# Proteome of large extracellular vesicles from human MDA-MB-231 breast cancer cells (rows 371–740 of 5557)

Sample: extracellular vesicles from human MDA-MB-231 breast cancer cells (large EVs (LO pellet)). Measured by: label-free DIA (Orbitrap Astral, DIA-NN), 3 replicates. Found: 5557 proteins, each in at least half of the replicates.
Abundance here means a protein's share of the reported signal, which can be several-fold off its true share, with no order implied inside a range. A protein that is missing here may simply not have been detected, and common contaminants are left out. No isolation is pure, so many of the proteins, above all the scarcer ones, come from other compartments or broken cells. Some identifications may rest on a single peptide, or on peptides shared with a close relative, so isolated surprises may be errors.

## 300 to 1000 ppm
symbol,protein_name,annotated_in
ABCB7,"Iron-sulfur clusters transporter ABCB7, mitochondrial",mitochondrion
ABL2,Tyrosine-protein kinase ABL2,cytoplasm and cytoskeleton
ACO2,"Aconitate hydratase, mitochondrial",mitochondrion
ACTR3,Actin-related protein 3,cytoplasm and cytoskeleton
AGK,"Acylglycerol kinase, mitochondrial",mitochondrion
ALDOC,Fructose-bisphosphate aldolase C,
ANO6,Anoctamin-6,cell membrane
APH1A,Gamma-secretase subunit APH-1A,endoplasmic reticulum and Golgi
ARF6,ADP-ribosylation factor 6,cytoplasm and cytosol
ARPC2,Actin-related protein 2/3 complex subunit 2,cytoplasm and cytoskeleton
B2M,Beta-2-microglobulin,secreted and cell surface
CALB2,Calretinin,synapse and cell projection
CALU,Calumenin,endoplasmic reticulum and Golgi
CASK,Peripheral plasma membrane protein CASK,nucleus and cytoplasm
CCRL2,C-C chemokine receptor-like 2,cell membrane
CCT2,T-complex protein 1 subunit beta,cytoplasm
CCT6A,T-complex protein 1 subunit zeta,cytoplasm
CD46,Membrane cofactor protein,cytoplasmic vesicle and secretory vesicle
CD47,Leukocyte surface antigen CD47,cell membrane
CD63,CD63 antigen,cell membrane and lysosome
CISD2,CDGSH iron-sulfur domain-containing protein 2,endoplasmic reticulum and mitochondrion
CNP,"2',3'-cyclic-nucleotide 3'-phosphodiesterase",membrane and melanosome
COX7A2,"Cytochrome c oxidase subunit 7A2, mitochondrial",mitochondrion
CPNE1,Copine-1,nucleus and cytoplasm
CUTA,Protein CutA,
CXADR,Coxsackievirus and adenovirus receptor,cell membrane and basolateral cell membrane
DHCR7,7-dehydrocholesterol reductase,endoplasmic reticulum
DSP,Desmoplakin,cell junction and desmosome
DYSF,Dysferlin,cell membrane and sarcolemma
EGFR,Epidermal growth factor receptor,cell membrane and endoplasmic reticulum
EIF3E,Eukaryotic translation initiation factor 3 subunit E,cytoplasm and nucleus
EIF3J,Eukaryotic translation initiation factor 3 subunit J,cytoplasm
EIF3K,Eukaryotic translation initiation factor 3 subunit K,nucleus and cytoplasm
EIF4A1,Eukaryotic initiation factor 4A-I,cytoplasm and perinuclear region
EIF4G1,Eukaryotic translation initiation factor 4 gamma 1,cytoplasm and nucleus
ELOVL5,Very long chain fatty acid elongase 5,endoplasmic reticulum and cell projection
EMC6,ER membrane protein complex subunit 6,endoplasmic reticulum
ERGIC1,Endoplasmic reticulum-Golgi intermediate compartment protein 1,endoplasmic reticulum and Golgi
ERO1A,ERO1-like protein alpha,endoplasmic reticulum and Golgi
ERP44,Endoplasmic reticulum resident protein 44,endoplasmic reticulum
F11R,Junctional adhesion molecule A,cell junction and tight junction
FAM210A,Protein FAM210A,membrane and mitochondrion
FASN,Fatty acid synthase,cytoplasm and melanosome
FDPS,Farnesyl pyrophosphate synthase,cytoplasm
FLOT2,Flotillin-2,cell membrane and membrane
FN1,Fibronectin,secreted and extracellular space
FTH1,Ferritin heavy chain,cytoplasm and lysosome
GAS6,Growth arrest-specific protein 6,secreted
GOT1,"Aspartate aminotransferase, cytoplasmic",cytoplasm
GPAA1,GPI-anchor transamidase component GPAA1,endoplasmic reticulum
GPI,Glucose-6-phosphate isomerase,cytoplasm and secreted
GPRC5A,Retinoic acid-induced protein 3,cell membrane and cytoplasmic vesicle membrane
H2AC11,Histone H2A type 1,nucleus and chromosome
HIC2,Hypermethylated in cancer 2 protein,nucleus
HPCAL1,Hippocalcin-like protein 1,membrane
HSP90B2P,Putative endoplasmin-like protein,
HSPA1A,Heat shock 70 kDa protein 1A,cytoplasm and nucleus
ITGAV,Integrin alpha-V,cell membrane and cell junction
JUP,Junction plakoglobin,cell junction and adherens junction
KIF3A,Kinesin-like protein KIF3A,cytoplasm and cytoskeleton
KRT8,"Keratin, type II cytoskeletal 8",cytoplasm and nucleus
LAMB1,Laminin subunit beta-1,secreted and extracellular space
LMAN1,Protein ERGIC-53,endoplasmic reticulum and Golgi
LMNA,Prelamin-A/C,nucleus and nucleoplasm
LRPPRC,"Leucine-rich PPR motif-containing protein, mitochondrial",mitochondrion and nucleus
MAGT1,Dolichyl-diphosphooligosaccharide--protein glycosyltransferase subunit MAGT1,cell membrane and endoplasmic reticulum
MBOAT7,Membrane-bound acylglycerophosphatidylinositol O-acyltransferase MBOAT7,endoplasmic reticulum
MELTF,Melanotransferrin,cell membrane
MGST1,Microsomal glutathione S-transferase 1,endoplasmic reticulum and mitochondrion
MPDU1,Mannose-P-dolichol utilization defect 1 protein,membrane
MT-ATP6,ATP synthase F(0) complex subunit a,mitochondrion
MT-CYB,Cytochrome b,mitochondrion
MTHFD1L,"Monofunctional C1-tetrahydrofolate synthase, mitochondrial",mitochondrion
MYDGF,Myeloid-derived growth factor,secreted and endoplasmic reticulum
NACA,"Nascent polypeptide-associated complex subunit alpha, muscle-specific form",cytoplasm and nucleus
NAPA,Alpha-soluble NSF attachment protein,cell membrane
NCL,Nucleolin,nucleus and nucleolus
NCLN,BOS complex subunit NCLN,endoplasmic reticulum
NECTIN2,Nectin-2,cell membrane
OCIAD1,OCIA domain-containing protein 1,endosome
OCIAD2,OCIA domain-containing protein 2,endosome and mitochondrion
PABPC1,Polyadenylate-binding protein 1,cytoplasm and stress granule
PARK7,Parkinson disease protein 7,cell membrane and cytoplasm
PDCD6IP,Programmed cell death 6-interacting protein,cytoplasm and cytosol
PDHA1,"Pyruvate dehydrogenase E1 component subunit alpha, somatic form, mitochondrial",mitochondrion
PDLIM7,PDZ and LIM domain protein 7,cytoplasm and cytoskeleton
PEBP1,Phosphatidylethanolamine-binding protein 1,cytoplasm
PGRMC1,Membrane-associated progesterone receptor component 1,microsome membrane and smooth endoplasmic reticulum membrane
PLXNB2,Plexin-B2,cell membrane
PPP3CA,Protein phosphatase 3 catalytic subunit alpha,cytoplasm and cell membrane
PRDX4,Peroxiredoxin-4,cytoplasm and endoplasmic reticulum
PRNP,Major prion protein,cell membrane and Golgi
PRRC2A,Protein PRRC2A,cytoplasm and nucleus
PSAP,Prosaposin,lysosome and secreted
PSMA4,Proteasome subunit alpha type-4,cytoplasm and nucleus
PSMA6,Proteasome subunit alpha type-6,cytoplasm and nucleus
PSMA7,Proteasome subunit alpha type-7,cytoplasm and nucleus
PSME3,Proteasome activator complex subunit 3,nucleus and cytoplasm
PTGES3,Prostaglandin E synthase 3,cytoplasm
PVR,Poliovirus receptor,cell membrane and secreted
RAN,GTP-binding nuclear protein Ran,nucleus and cytoplasm
RANGAP1,Ran GTPase-activating protein 1,cytoplasm and nucleus
RAP2B,Ras-related protein Rap-2b,recycling endosome membrane
RBM47,RNA-binding protein 47,nucleus and cytoplasm
RHOD,Rho-related GTP-binding protein RhoD,cell membrane and early endosome
RPL18,Large ribosomal subunit protein eL18,cytoplasm and cytosol
RPL4,Large ribosomal subunit protein uL4,cytoplasm
RPL6,Large ribosomal subunit protein eL6,cytoplasm and cytosol
RPL7A,Large ribosomal subunit protein eL8,cytoplasm
RPS3,Small ribosomal subunit protein uS3,cytoplasm and nucleus
RPS8,Small ribosomal subunit protein eS8,cytoplasm and membrane
RPSA,Small ribosomal subunit protein uS2,cell membrane and cytoplasm
RRAS,Ras-related protein R-Ras,cell membrane
RUVBL2,RuvB-like 2,nucleus and nucleoplasm
S100A11,Protein S100-A11,cytoplasm and nucleus
SAR1A,Small COPII coat GTPase SAR1A,endoplasmic reticulum and Golgi
SCAMP4,Secretory carrier-associated membrane protein 4,membrane
SEC61B,Protein transport protein Sec61 subunit beta,endoplasmic reticulum
SERPINF1,Pigment epithelium-derived factor,secreted and melanosome
SLC25A10,Mitochondrial dicarboxylate carrier,mitochondrion
SLC35A4,SLC35A4 upstream open reading frame protein,mitochondrion
SLC35B2,Adenosine 3'-phospho 5'-phosphosulfate transporter 1,Golgi
SLC38A1,Sodium-coupled neutral amino acid symporter 1,cell membrane
SLC39A14,Metal cation symporter ZIP14,cell membrane and apical cell membrane
SLC52A2,"Solute carrier family 52, riboflavin transporter, member 2",cell membrane
SLC5A6,Sodium-dependent multivitamin transporter,cell membrane and apical cell membrane
SPTBN1,"Spectrin beta chain, non-erythrocytic 1",cytoplasm and cytoskeleton
STOM,Stomatin,cell membrane and cytoplasm
TAGLN2,Transgelin-2,
TCTN2,Tectonic-2,membrane and cytoplasm
TGM2,Protein-glutamine gamma-glutamyltransferase 2,cytoplasm and cytosol
TINAGL1,Tubulointerstitial nephritis antigen-like,secreted
TLN1,Talin-1,cell projection and ruffle membrane
TM9SF2,Transmembrane 9 superfamily member 2,endosome membrane and Golgi
TM9SF4,Transmembrane 9 superfamily member 4,membrane and Golgi
TMCO1,Calcium load-activated calcium channel,endoplasmic reticulum and Golgi
TMED4,Transmembrane emp24 domain-containing protein 4,endoplasmic reticulum
TMED7,Transmembrane emp24 domain-containing protein 7,endoplasmic reticulum and Golgi
TMEM167A,Protein kish-A,Golgi
TMEM65,Transmembrane protein 65,cell membrane and mitochondrion
TMEM70,"Transmembrane protein 70, mitochondrial",mitochondrion
TMPO,"Lamina-associated polypeptide 2, isoform alpha",nucleus and chromosome
TOR1AIP1,Torsin-1A-interacting protein 1,nucleus
TSPAN4,Tetraspanin-4,cell membrane
TUFM,"Elongation factor Tu, mitochondrial",mitochondrion
UBAC2,Ubiquitin-associated domain-containing protein 2,endoplasmic reticulum
UQCR10,Cytochrome b-c1 complex subunit 9,mitochondrion
UQCRQ,Cytochrome b-c1 complex subunit 8,mitochondrion

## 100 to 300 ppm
gene_name,protein,annotated_in
ABCC1,Multidrug resistance-associated protein 1,cell membrane and basolateral cell membrane
ACLY,ATP-citrate synthase,cytoplasm and cytosol
ACTR2,Actin-related protein 2,cytoplasm and cytoskeleton
ADAM10,Disintegrin and metalloproteinase domain-containing protein 10,cell membrane and Golgi
AK1,Adenylate kinase isoenzyme 1,cytoplasm
ALDH18A1,Delta-1-pyrroline-5-carboxylate synthase,mitochondrion
ANO10,Anoctamin-10,cell membrane
ANP32E,Acidic leucine-rich nuclear phosphoprotein 32 family member E,cytoplasm and nucleus
ANXA11,Annexin A11,cytoplasm and melanosome
AP2B1,AP-2 complex subunit beta,cell membrane and membrane
ARL8B,ADP-ribosylation factor-like protein 8B,late endosome membrane and lysosome
ARPC1B,Actin-related protein 2/3 complex subunit 1B,cytoplasm and cytoskeleton
ARPC5,Actin-related protein 2/3 complex subunit 5,cytoplasm and cytoskeleton
ARPC5L,Actin-related protein 2/3 complex subunit 5-like protein,cytoplasm and cytoskeleton
ASAH1,Acid ceramidase,lysosome and secreted
ATAD3A,ATPase family AAA domain-containing protein 3A,mitochondrion
ATP2B4,Plasma membrane calcium-transporting ATPase 4,cell membrane and cell projection
ATP5F1C,"ATP synthase F(1) complex subunit gamma, mitochondrial",mitochondrion
ATP5MK,"ATP synthase F(0) complex subunit k, mitochondrial",mitochondrion
AXL,Tyrosine-protein kinase receptor UFO,cell membrane
BZW1,eIF5-mimic protein 2,
BZW2,eIF5-mimic protein 1,cytoplasm
C4A,Complement C4-A,secreted and synapse
CAND1,Cullin-associated NEDD8-dissociated protein 1,cytoplasm and nucleus
CAPG,Macrophage-capping protein,nucleus and cytoplasm
CAPN2,Calpain-2 catalytic subunit,cytoplasm and cell membrane
CAPZB,F-actin-capping protein subunit beta,cytoplasm and cytoskeleton
CAVIN1,Caveolae-associated protein 1,membrane and caveola
CAVIN3,Caveolae-associated protein 3,cytoplasm and membrane
CCT3,T-complex protein 1 subunit gamma,cytoplasm
CCT5,T-complex protein 1 subunit epsilon,cytoplasm and cytoskeleton
CCT8,T-complex protein 1 subunit theta,cytoplasm and cytoskeleton
CDC37,Hsp90 co-chaperone Cdc37,cytoplasm
CEP290,Centrosomal protein of 290 kDa,cytoplasm and cytoskeleton
CHCHD3,MICOS complex subunit MIC19,mitochondrion and cytoplasm
CHMP2B,Charged multivesicular body protein 2b,cytoplasm and cytosol
CHMP4B,Charged multivesicular body protein 4b,cytoplasm and cytosol
CLPTM1,Putative lipid scramblase CLPTM1,membrane
COA3,"Cytochrome c oxidase assembly factor 3 homolog, mitochondrial",mitochondrion
COL4A2,Collagen alpha-2(IV) chain,secreted and extracellular space
COLGALT1,Procollagen galactosyltransferase 1,endoplasmic reticulum
CPD,Carboxypeptidase D,cell membrane
CRTAP,Cartilage-associated protein,secreted and extracellular space
CSE1L,Exportin-2,cytoplasm and nucleus
CSNK2A1,Casein kinase II subunit alpha,nucleus
CSTB,Cystatin-B,cytoplasm and nucleus
CYCS,Cytochrome c,mitochondrion
CYRIB,CYFIP-related Rac1 interactor B,membrane and mitochondrion
DDX39B,Spliceosome RNA helicase DDX39B,nucleus and cytoplasm
DGLUCY,"D-glutamate cyclase, mitochondrial",mitochondrion
DLAT,"Dihydrolipoyllysine-residue acetyltransferase component of pyruvate dehydrogenase complex, mitochondrial",mitochondrion
DLG1,Disks large homolog 1,cell membrane and basolateral cell membrane
DPM3,Dolichol-phosphate mannosyltransferase subunit 3,endoplasmic reticulum
DPYSL2,Dihydropyrimidinase-related protein 2,cytoplasm and cytosol
DYNC1H1,Cytoplasmic dynein 1 heavy chain 1,cytoplasm and cytoskeleton
DYNLRB1,Dynein light chain roadblock-type 1,cytoplasm and cytoskeleton
EHD2,EH domain-containing protein 2,cell membrane and membrane
EIF3C,Eukaryotic translation initiation factor 3 subunit C,cytoplasm
EIF3D,Eukaryotic translation initiation factor 3 subunit D,cytoplasm
EIF3F,Eukaryotic translation initiation factor 3 subunit F,cytoplasm
EIF3H,Eukaryotic translation initiation factor 3 subunit H,cytoplasm
EIF5,Eukaryotic translation initiation factor 5,cytoplasm
EIF5A,Eukaryotic translation initiation factor 5A-1,cytoplasm and nucleus
EPDR1,Mammalian ependymin-related protein 1,lysosome and secreted
ERG28,Ergosterol biosynthetic protein 28 homolog,endoplasmic reticulum
ESYT2,Extended synaptotagmin-2,cell membrane and endoplasmic reticulum
F9,Coagulation factor IX,secreted
FAH,Fumarylacetoacetase,
FAM162A,Protein FAM162A,mitochondrion
FAM3C,Protein FAM3C,secreted and cytoplasmic vesicle
FEN1,Flap endonuclease 1,nucleus and nucleolus
FGFR1,Fibroblast growth factor receptor 1,cell membrane and nucleus
FKBP11,Peptidyl-prolyl cis-trans isomerase FKBP11,membrane
FLNC,Filamin-C,cytoplasm and membrane
FMNL1,Formin-like protein 1,cytoplasm and cell membrane
G6PD,Glucose-6-phosphate 1-dehydrogenase,cytoplasm and cytosol
GALNT2,Polypeptide N-acetylgalactosaminyltransferase 2,Golgi and secreted
GLO1,Lactoylglutathione lyase,
GNA13,Guanine nucleotide-binding protein subunit alpha-13,cell membrane and melanosome
GNAI3,Guanine nucleotide-binding protein G(i) subunit alpha-3,cytoplasm and cell membrane
GNPDA1,Glucosamine-6-phosphate deaminase 1,cytoplasm
GSN,Gelsolin,cytoplasm and cytoskeleton
GSR,"Glutathione reductase, mitochondrial",mitochondrion and cytoplasm
GSTP1,Glutathione S-transferase P,cytoplasm and mitochondrion
HARS1,"Histidine--tRNA ligase, cytoplasmic",cytoplasm
HDAC2,Histone deacetylase 2,nucleus and cytoplasm
HNRNPA2B1,Heterogeneous nuclear ribonucleoproteins A2/B1,nucleus and nucleoplasm
HNRNPC,Heterogeneous nuclear ribonucleoproteins C1/C2,nucleus
HNRNPD,Heterogeneous nuclear ribonucleoprotein D0,nucleus and cytoplasm
HNRNPU,Heterogeneous nuclear ribonucleoprotein U,nucleus and chromosome
HSD17B12,Very-long-chain 3-oxoacyl-CoA reductase,endoplasmic reticulum
HSPA2,Heat shock-related 70 kDa protein 2,cytoplasm and cytoskeleton
HSPA4,Heat shock 70 kDa protein 4,cytoplasm
HSPH1,Heat shock protein 105 kDa,cytoplasm
IDH3A,"Isocitrate dehydrogenase [NAD] subunit alpha, mitochondrial",mitochondrion
IGFBP3,Insulin-like growth factor-binding protein 3,secreted and nucleus
IGLL5,Immunoglobulin lambda-like polypeptide 5,secreted
IST1,IST1 homolog,cytoplasmic vesicle and cytoplasm
ITGB5,Integrin beta-5,cell membrane
ITSN1,Intersectin-1,endomembrane system and synapse
JAGN1,Protein jagunal homolog 1,endoplasmic reticulum
KPNA2,Importin subunit alpha-1,cytoplasm and nucleus
LAMC1,Laminin subunit gamma-1,secreted and extracellular space
LBR,Delta(14)-sterol reductase LBR,nucleus and endoplasmic reticulum
LIN7C,Protein lin-7 homolog C,cell membrane and basolateral cell membrane
LIPA,Lysosomal acid lipase/cholesteryl ester hydrolase,lysosome
LOXL2,Lysyl oxidase homolog 2,secreted and extracellular space
LSS,Lanosterol synthase,endoplasmic reticulum
MAP1LC3B2,Microtubule-associated protein 1 light chain 3 beta 2,cytoplasmic vesicle and autophagosome membrane
MGST3,"Glutathione S-transferase 3, mitochondrial",mitochondrion
MOB1A,MOB kinase activator 1A,
MOGS,Mannosyl-oligosaccharide glucosidase,endoplasmic reticulum
MT-CO1,Cytochrome c oxidase subunit 1,mitochondrion
MTX2,Metaxin-2,mitochondrion
MYO1C,Unconventional myosin-Ic,cytoplasm and nucleus
NDUFB10,NADH dehydrogenase [ubiquinone] 1 beta subcomplex subunit 10,mitochondrion
NDUFB3,NADH dehydrogenase [ubiquinone] 1 beta subcomplex subunit 3,mitochondrion
NDUFB8,"NADH dehydrogenase [ubiquinone] 1 beta subcomplex subunit 8, mitochondrial",mitochondrion
NDUFS3,"NADH dehydrogenase [ubiquinone] iron-sulfur protein 3, mitochondrial",mitochondrion
NHERF1,Na(+)/H(+) exchange regulatory cofactor NHE-RF1,cytoplasm and apical cell membrane
NME2,Nucleoside diphosphate kinase B,cytoplasm and cell projection
NOMO2,BOS complex subunit NOMO2,endoplasmic reticulum
NPEPPS,Puromycin-sensitive aminopeptidase,cytoplasm and cytosol
NRDC,Nardilysin,mitochondrion and cell projection
NRM,Nurim,nucleus
NRP1,Neuropilin-1,secreted and mitochondrion
NSDHL,"Sterol-4-alpha-carboxylate 3-dehydrogenase, decarboxylating",endoplasmic reticulum and lipid droplet
NUDC,Nuclear migration protein nudC,cytoplasm and cytoskeleton
NUMB,Protein numb homolog,cell membrane and endosome membrane
OGDH,2-oxoglutarate dehydrogenase complex component E1,mitochondrion and nucleus
OLA1,Obg-like ATPase 1,cytoplasm and nucleus
OSTF1,Osteoclast-stimulating factor 1,cytoplasm
PAFAH1B1,Platelet-activating factor acetylhydrolase IB subunit beta,cytoplasm and cytoskeleton
PAK2,Serine/threonine-protein kinase PAK 2,cytoplasm and nucleus
PDAP1,28 kDa heat- and acid-stable phosphoprotein,
PDIA5,Protein disulfide-isomerase A5,endoplasmic reticulum
PGLS,6-phosphogluconolactonase,cytoplasm
PGM2,Phosphopentomutase,cytoplasm and cytosol
PLD3,5'-3' exonuclease PLD3,endoplasmic reticulum and lysosome
PLOD3,Multifunctional procollagen lysine hydroxylase and glycosyltransferase LH3,rough endoplasmic reticulum and endoplasmic reticulum
POSTN,Periostin,Golgi and secreted
PPP1CA,Serine/threonine-protein phosphatase PP1-alpha catalytic subunit,cytoplasm and nucleus
PPP2CA,Serine/threonine-protein phosphatase 2A catalytic subunit alpha isoform,cytoplasm and nucleus
PPP2R1A,Serine/threonine-protein phosphatase 2A 65 kDa regulatory subunit A alpha isoform,cytoplasm and nucleus
PRDX2,Peroxiredoxin-2,cytoplasm
PREB,Guanine nucleotide-exchange factor SEC12,endoplasmic reticulum and nucleus
PRMT5,Protein arginine N-methyltransferase 5,cytoplasm and nucleus
PSMA2,Proteasome subunit alpha type-2,cytoplasm and nucleus
PSMA3,Proteasome subunit alpha type-3,cytoplasm and nucleus
PSMA5,Proteasome subunit alpha type-5,cytoplasm and nucleus
PSMB1,Proteasome subunit beta type-1,cytoplasm and nucleus
PSMB3,Proteasome subunit beta type-3,cytoplasm and nucleus
PSMB6,Proteasome subunit beta type-6,cytoplasm and nucleus
PSMB7,Proteasome subunit beta type-7,cytoplasm and nucleus
PSMD3,26S proteasome non-ATPase regulatory subunit 3,
PSMD6,26S proteasome non-ATPase regulatory subunit 6,
PTDSS1,Phosphatidylserine synthase 1,endoplasmic reticulum
PTDSS2,Phosphatidylserine synthase 2,endoplasmic reticulum
PTGS2,Prostaglandin G/H synthase 2,microsome membrane and endoplasmic reticulum
PTTG1IP,Pituitary tumor-transforming gene 1 protein-interacting protein,membrane and cytoplasm
RAB2A,Ras-related protein Rab-2A,endoplasmic reticulum and melanosome
RAB5A,Ras-related protein Rab-5A,cell membrane and early endosome membrane
RAB6A,Ras-related protein Rab-6A,Golgi and cytoplasmic vesicle
RAB6D,Ras-related protein Rab-6D,
RDX,Radixin,cell membrane and cytoplasm
RER1,Protein RER1,Golgi
RPL23A,Large ribosomal subunit protein uL23,cytoplasm and nucleus
RPL30,Large ribosomal subunit protein eL30,cytoplasm
RPL34,Large ribosomal subunit protein eL34,cytoplasm and cytosol
RPS16,Small ribosomal subunit protein uS9,cytoplasm and nucleus
RPS19,Small ribosomal subunit protein eS19,cytoplasm and nucleus
RPS2,Small ribosomal subunit protein uS5,cytoplasm and nucleus
RPS4X,"Small ribosomal subunit protein eS4, X isoform",cytoplasm and nucleus
S100A13,Protein S100-A13,cytoplasm and secreted
S100A8,Protein S100-A8,secreted and cytoplasm
SCAMP3,Secretory carrier-associated membrane protein 3,membrane
SDHB,"Succinate dehydrogenase [ubiquinone] iron-sulfur subunit, mitochondrial",mitochondrion
SEC61G,Protein transport protein Sec61 subunit gamma,endoplasmic reticulum
SELENOT,Thioredoxin reductase-like selenoprotein T,endoplasmic reticulum
SEPTIN2,Septin-2,cytoplasm and cytoskeleton
SEPTIN7,Septin-7,cytoplasm and chromosome
SERPINE1,Plasminogen activator inhibitor 1,secreted
SFN,14-3-3 protein sigma,cytoplasm and nucleus
SKP1,S-phase kinase-associated protein 1,
SLC17A5,Sialin,basolateral cell membrane and cytoplasmic vesicle
SLC25A12,"Electrogenic aspartate/glutamate antiporter SLC25A12, mitochondrial",mitochondrion
SLC25A22,Mitochondrial glutamate carrier 1,mitochondrion
SLC44A1,Choline transporter-like protein 1,cell membrane and mitochondrion
SLC6A6,Sodium- and chloride-dependent taurine transporter,cell membrane
SMG1,Serine/threonine-protein kinase SMG1,nucleus and cytoplasm
SOD2,"Superoxide dismutase [Mn], mitochondrial",mitochondrion
SOD3,Extracellular superoxide dismutase [Cu-Zn],secreted and extracellular space
SPPL2A,Signal peptide peptidase-like 2A,late endosome membrane and lysosome
SRI,Sorcin,cytoplasm and sarcoplasmic reticulum membrane
SRPRB,Signal recognition particle receptor subunit beta,endoplasmic reticulum
SSR3,Translocon-associated protein subunit gamma,endoplasmic reticulum
STMN1,Stathmin,cytoplasm and cytoskeleton
STX4,Syntaxin-4,cell membrane and cell projection
SUB1,Activated RNA polymerase II transcriptional coactivator p15,nucleus
SUMO3,Small ubiquitin-related modifier 3,cytoplasm and nucleus
SYVN1,E3 ubiquitin-protein ligase synoviolin,endoplasmic reticulum
TARS1,"Threonine--tRNA ligase 1, cytoplasmic",cytoplasm
TBCA,Tubulin-specific chaperone A,cytoplasm and cytoskeleton
TCP1,T-complex protein 1 subunit alpha,cytoplasm and cytosol
THEM6,Protein THEM6,secreted
TKT,Transketolase,
TMEM160,Transmembrane protein 160,mitochondrion
TMEM87A,Transmembrane protein 87A,cell membrane and Golgi
TMEM97,Sigma intracellular receptor 2,rough endoplasmic reticulum membrane and nucleus
TOMM22,Mitochondrial import receptor subunit TOM22 homolog,mitochondrion
TPM1,Tropomyosin alpha-1 chain,cytoplasm and cytoskeleton
TRAM1,Translocating chain-associated membrane protein 1,endoplasmic reticulum
TSN,Translin,cytoplasm and nucleus
TUBB4B,Tubulin beta-4B chain,cytoplasm and cytoskeleton
TXNDC12,Thioredoxin domain-containing protein 12,endoplasmic reticulum
UGGT1,UDP-glucose:glycoprotein glucosyltransferase 1,endoplasmic reticulum
UGP2,UTP--glucose-1-phosphate uridylyltransferase,cytoplasm
UQCRFS1,"Cytochrome b-c1 complex subunit Rieske, mitochondrial",mitochondrion
VAT1,Synaptic vesicle membrane protein VAT-1 homolog,cytoplasm and mitochondrion
VPS13C,Intermembrane lipid transfer protein VPS13C,mitochondrion and lipid droplet
VPS26A,Vacuolar protein sorting-associated protein 26A,cytoplasm and endosome membrane
ZMPSTE24,CAAX prenyl protease 1 homolog,endoplasmic reticulum and nucleus